== HexCer 20:0;O3/24:0;(2OH) ==

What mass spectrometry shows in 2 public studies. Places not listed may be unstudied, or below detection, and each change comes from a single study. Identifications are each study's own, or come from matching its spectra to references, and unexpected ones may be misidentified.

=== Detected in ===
- whole body (Haemonchus contortus); 1 study
- intestinal lumen (Homo sapiens); 1 study
- stool (Homo sapiens); 1 study